## Small molecules and phospholipids in fasting plasma of healthy adults (HILIC positive-ion LC-MS)

Fasting blood plasma was collected from healthy adults who served as controls in a study of Wilson disease, an inherited copper-overload disorder caused by loss of the ATP7B copper transporter. The controls were matched to patients by age, sex and body mass index. Polar metabolites and phospholipids were profiled by hydrophilic interaction chromatography coupled to quadrupole time-of-flight mass spectrometry in positive ion mode, with a focus on choline, betaine, methionine, aromatic amino acids and phospholipids.

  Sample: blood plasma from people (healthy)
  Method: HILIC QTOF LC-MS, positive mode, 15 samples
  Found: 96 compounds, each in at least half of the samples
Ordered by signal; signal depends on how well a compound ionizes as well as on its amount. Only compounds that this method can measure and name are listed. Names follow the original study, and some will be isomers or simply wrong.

{"Compound": "LPC 16:0", "Detected in": "15/15"}
{"Compound": "PC 16:0_18:2", "Detected in": "15/15"}
{"Compound": "PC 18:1_18:1", "Detected in": "15/15"}
{"Compound": "LPC 18:1", "Detected in": "15/15"}
{"Compound": "PC 16:0_18:1", "Detected in": "15/15"}
{"Compound": "PC 16:0_22:6", "Detected in": "15/15"}
{"Compound": "Betaine", "Detected in": "15/15"}
{"Compound": "Creatinine", "Detected in": "15/15"}
{"Compound": "CAR 2:0", "Detected in": "15/15"}
{"Compound": "PI 18:0_20:4", "Detected in": "15/15"}
{"Compound": "PC 18:0_18:1", "Detected in": "15/15"}
{"Compound": "SM 18:1;O2/18:1", "Detected in": "15/15"}
{"Compound": "PC 18:1_14:0", "Detected in": "15/15"}
{"Compound": "PC 18:0_22:6", "Detected in": "15/15"}
{"Compound": "PC O-16:0_20:4", "Detected in": "15/15"}
{"Compound": "Carnitine", "Detected in": "15/15"}
{"Compound": "PC 14:0_18:0", "Detected in": "15/15"}
{"Compound": "LPC 14:0", "Detected in": "15/15"}
{"Compound": "PC O-18:1_20:4", "Detected in": "15/15"}
{"Compound": "LPC O-16:0", "Detected in": "15/15"}
{"Compound": "Urea", "Detected in": "15/15"}
{"Compound": "Palmitoleoyl ethanolamide", "Detected in": "15/15"}
{"Compound": "PC 16:0_14:0", "Detected in": "15/15"}
{"Compound": "Piperine", "Detected in": "15/15"}
{"Compound": "LPC O-16:1", "Detected in": "15/15"}
{"Compound": "PC O-16:0_20:3", "Detected in": "15/15"}
{"Compound": "Caffeine", "Detected in": "15/15"}
{"Compound": "Theophylline", "Detected in": "15/15"}
{"Compound": "Creatine", "Detected in": "15/15"}
{"Compound": "SM 18:1;O2/24:1", "Detected in": "15/15"}
{"Compound": "PC 16:1_16:1", "Detected in": "15/15"}
{"Compound": "Cholesterol", "Detected in": "15/15"}
{"Compound": "Choline", "Detected in": "15/15"}
{"Compound": "PC O-16:0/22:6", "Detected in": "15/15"}
{"Compound": "LPC 15:0", "Detected in": "15/15"}
{"Compound": "LPC O-18:1", "Detected in": "15/15"}
{"Compound": "beta-Cryptoxanthin", "Detected in": "15/15"}
{"Compound": "CAR 18:1", "Detected in": "15/15"}
{"Compound": "PC 18:0_18:0", "Detected in": "15/15"}
{"Compound": "PC O-16:0/20:5", "Detected in": "15/15"}
{"Compound": "Phenylalanine", "Detected in": "15/15"}
{"Compound": "CAR 16:0", "Detected in": "15/15"}
{"Compound": "2-Amino-1-phenylethanol", "Detected in": "15/15"}
{"Compound": "LPE 18:1", "Detected in": "15/15"}
{"Compound": "LPE 18:0", "Detected in": "15/15"}
{"Compound": "Trigonelline", "Detected in": "15/15"}
{"Compound": "Cer 18:1;O2/16:0", "Detected in": "15/15"}
{"Compound": "SM 18:1;O2/18:0", "Detected in": "15/15"}
{"Compound": "Tryptophan", "Detected in": "15/15"}
{"Compound": "PC 16:0_18:0", "Detected in": "15/15"}
{"Compound": "SM 18:1;O2/12:0", "Detected in": "15/15"}
{"Compound": "PE 18:0_22:6", "Detected in": "15/15"}
{"Compound": "Leucine", "Detected in": "15/15"}
{"Compound": "PC O-18:1_22:6", "Detected in": "15/15"}
{"Compound": "Oxindole", "Detected in": "15/15"}
{"Compound": "TMAO", "Detected in": "15/15"}
{"Compound": "Conjugated linoleic acid", "Detected in": "15/15"}
{"Compound": "PC 20:4_20:4", "Detected in": "15/15"}
{"Compound": "PE 16:0_18:1", "Detected in": "15/15"}
{"Compound": "PC 18:3_18:3", "Detected in": "15/15"}
{"Compound": "CAR 10:0", "Detected in": "15/15"}
{"Compound": "PC 14:0_14:0", "Detected in": "15/15"}
{"Compound": "Hypoxanthine", "Detected in": "15/15"}
{"Compound": "Histidine", "Detected in": "15/15"}
{"Compound": "Phenylalanylphenylalanine", "Detected in": "15/15"}
{"Compound": "LPC 18:0", "Detected in": "15/15"}
{"Compound": "Isoleucine", "Detected in": "15/15"}
{"Compound": "S1P", "Detected in": "15/15"}
{"Compound": "1-Methylnicotinamide", "Detected in": "15/15"}
{"Compound": "CAR 12:0", "Detected in": "15/15"}
{"Compound": "PE O-18:1_20:4", "Detected in": "15/15"}
{"Compound": "Methionine", "Detected in": "15/15"}
{"Compound": "7alpha-Hydroxy-3-oxo-4-cholestenoic acid", "Detected in": "15/15"}
{"Compound": "N-Methylproline", "Detected in": "15/15"}
{"Compound": "5-Aminovaleric acid", "Detected in": "15/15"}
{"Compound": "Glycocholic acid", "Detected in": "15/15"}
{"Compound": "LPC 24:0", "Detected in": "15/15"}
{"Compound": "PC O-18:1_2:0", "Detected in": "15/15"}
{"Compound": "3-Methylhistidine", "Detected in": "15/15"}
{"Compound": "N-epsilon-Methyllysine", "Detected in": "15/15"}
{"Compound": "Theobromine", "Detected in": "15/15"}
{"Compound": "Hippuric acid", "Detected in": "15/15"}
{"Compound": "Acetylcholine", "Detected in": "15/15"}
{"Compound": "PS 18:0_20:4", "Detected in": "15/15"}
{"Compound": "Proline", "Detected in": "15/15"}
{"Compound": "Glycoursodeoxycholic acid", "Detected in": "15/15"}
{"Compound": "gamma-Butyrobetaine", "Detected in": "15/15"}
{"Compound": "GalCer 18:1;O2/24:1", "Detected in": "15/15"}
{"Compound": "PC 20:1_20:1", "Detected in": "15/15"}
{"Compound": "Alanine", "Detected in": "15/15"}
{"Compound": "Kynurenine", "Detected in": "15/15"}
{"Compound": "Ornithine", "Detected in": "15/15"}
{"Compound": "PE 16:0_18:2", "Detected in": "15/15"}
{"Compound": "Tyrosine", "Detected in": "15/15"}
{"Compound": "Deoxycholic acid", "Detected in": "14/15"}
{"Compound": "Cotinine", "Detected in": "15/15"}

Phosphatidylcholines and lysophosphatidylcholines such as LPC 16:0 and PC 16:0_18:2 dominate the top, as expected for lipoprotein-rich plasma measured in positive ion mode, where choline-headgroup lipids ionize very efficiently. Diet-derived compounds including caffeine, theophylline, piperine and trigonelline are also detected.